**GFP-VPS4a interactors pulled down from amino acid-starved human U2OS cells (1 to 195 of 391)**

VPS4a is an AAA ATPase that disassembles ESCRT-III filaments during endosomal sorting, membrane repair and abscission. U2OS osteosarcoma cells stably expressing GFP-tagged VPS4a were starved of amino acids for 3 hours to induce autophagy. GFP-binding nanobody beads were then used to capture the tagged protein and its partners, and the result was compared with a pull-down from cells expressing GFP alone.

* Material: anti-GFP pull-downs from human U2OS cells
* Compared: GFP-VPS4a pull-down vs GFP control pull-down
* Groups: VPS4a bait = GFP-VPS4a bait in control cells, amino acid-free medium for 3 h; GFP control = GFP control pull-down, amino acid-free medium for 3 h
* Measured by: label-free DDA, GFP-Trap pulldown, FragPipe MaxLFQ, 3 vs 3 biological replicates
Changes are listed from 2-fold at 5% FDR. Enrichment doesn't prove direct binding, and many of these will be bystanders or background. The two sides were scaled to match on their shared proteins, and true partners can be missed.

Of 1477 proteins compared, 391 were enriched.

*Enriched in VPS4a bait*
gene	fold change	consistent replicates
VPS4A	6600x	3/3
TUBB4A	65x	3/3
SLC2A1	62x	3/3
MAGEA4	56x	3/3
PLPBP	55x	3/3
MAPK1IP1L	55x	3/3
MT2A	37x	3/3
NUDT11	34x	3/3
HSPA1A	26x	3/3
CRYAB	23x	3/3
CSTB	20x	3/3
ERLIN1	19x	3/3
NUBP2	19x	3/3
TUBB2B	19x	3/3
TUBB4A	18x	3/3
PFN2	17x	3/3
ARF4	17x	3/3
ZFYVE19	16x	3/3
RCN2	16x	3/3
MAGED2	15x	3/3
LGALS1	15x	3/3
SFN	15x	3/3
PRDX6	13x	3/3
NDUFA10	13x	3/3
HSD17B10	13x	3/3
RAB3D	13x	3/3
TUBA1C	13x	3/3
PPIA	13x	3/3
AFG3L2	11x	3/3
HSPB1	11x	3/3
TUBA1A	11x	3/3
TMEM33	10x	3/3
C8orf82	10x	3/3
SEC22B	9.4x	2/2
NDUFA4	9.2x	3/3
KRT8	8.9x	3/3
RAB3B	8.7x	3/3
BAG2	8x	3/3
ATAD3A	7.9x	3/3
PPM1F	7.9x	3/3
IBA57	7.4x	3/3
SKIC2	7.1x	3/3
HSPD1	7x	3/3
AAR2	7x	3/3
AHCY	6.8x	3/3
TUBB3	6.8x	3/3
THTPA	6.8x	3/3
DDOST	6.8x	3/3
SEC61A1	6.8x	3/3
TK1	6.7x	3/3
SSR4	6.7x	3/3
TUBB6	6.6x	3/3
UQCRQ	6.6x	3/3
CTPS1	6.6x	3/3
SLC25A13	6.5x	3/3
RAF1	6.2x	3/3
RABGGTB	6.2x	3/3
HDAC6	6.1x	3/3
SSR1	6.1x	3/3
CISD1	5.7x	3/3
ACSL3	5.7x	3/3
TIMM23	5.7x	3/3
TARS2	5.6x	3/3
PRDX1	5.6x	3/3
SCAMP3	5.6x	3/3
PITHD1	5.6x	3/3
TUBB4B	5.6x	3/3
FN3KRP	5.5x	3/3
RPLP2	5.4x	3/3
PALS2	5.3x	3/3
DNAJB11	5.3x	3/3
PSMB2	5.2x	3/3
ATP5F1A	5.2x	3/3
ATP2A2	5.1x	3/3
AP3S1	5x	3/3
PFDN1	5x	3/3
DPM1	4.9x	3/3
GGCT	4.9x	2/2
DNAJC9	4.9x	3/3
PDHB	4.7x	3/3
TUBB	4.6x	3/3
JAK1	4.6x	3/3
TUBA1B	4.5x	3/3
CRKL	4.5x	3/3
TECR	4.5x	3/3
STARD7	4.5x	3/3
IRAK1	4.3x	3/3
G6PD	4.3x	3/3
LPCAT1	4.2x	3/3
CBS	4.1x	3/3
ARF6	4.1x	3/3
PDCD2L	4.1x	3/3
ARF5	4x	3/3
ITPA	3.9x	3/3
TUBB2A	3.9x	3/3
PDLIM4	3.9x	3/3
TIMM50	3.8x	3/3

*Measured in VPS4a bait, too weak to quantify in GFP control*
gene	replicates detected
TUBA3C	3/3
HIGD1A	3/3
SLC16A1	3/3
ZC3HAV1L	3/3
MAIP1	3/3
VPS4B	3/3
ATP5MK	3/3
SLC1A5	3/3
TIGAR	3/3
IL18	3/3
ATP5MG	3/3
PCMT1	3/3
HSDL2	3/3
PARS2	3/3
RRM2B	3/3
CLNS1A	3/3
ERVK3-1	3/3
RTF2	3/3
LBR	3/3
UBE2L6	3/3
MT-CO2	3/3
AK6	3/3
ATOX1	3/3
TIMM21	3/3
SLC7A5	3/3
COMT	3/3
DERL1	3/3
CTSB	3/3
NBDY	3/3
TOMM22	3/3
TYMS	3/3
ABHD14B	3/3
ISOC2	3/3
SPANXD	3/3
TRIM5	3/3
NUDC	3/3
KIFC1	3/3
ATP5MF	3/3
CDC45	3/3
PNKD	3/3
MT1E	3/3
RECQL	3/3
OCIAD2	3/3
MAGEA1	3/3
MT1X	3/3
ARAF	3/3
MARS1	3/3
EFHD2	3/3
CHMP1B	3/3
BRAT1	3/3
NUDT16L1	3/3
NTMT1	3/3
FAS	3/3
COASY	3/3
SLC3A2	3/3
RNH1	3/3
KPNA1	3/3
OGFR	3/3
GPX1	3/3
BID	3/3
PON2	3/3
HM13	3/3
RAMAC	3/3
SERPINB1	3/3
DCP1A	3/3
I3L4J1	3/3
CHMP2A	3/3
GPX8	3/3
TIMM29	3/3
ATP5PO	3/3
UQCRH	3/3
NUDT10	3/3
MLEC	3/3
OXA1L	3/3
TXNRD1	3/3
ALDH7A1	3/3
MBOAT7	3/3
ARL6IP4	3/3
MVD	3/3
LDHB	3/3
MOCS2	3/3
TRIM22	3/3
NIPSNAP1	3/3
SGPP1	3/3
ATP5ME	3/3
TCP11L1	3/3
PCLAF	3/3
NECAP1	3/3
BAIAP2L1	3/3
DNAJA3	3/3
RIN1	3/3
CNN1	3/3
RCN1	3/3
ALKBH4	3/3
ALG1	3/3
MAGEB4	3/3
MIB2	3/3
DNAJB4	3/3

Besides the bait, the enriched proteins include its paralogue VPS4B and the abscission checkpoint regulator ZFYVE19 (ANCHR), both of which bind VPS4. Many other enriched proteins, such as tubulins, transporters and mitochondrial proteins, may be nonspecific binders of the fusion protein and not true partners.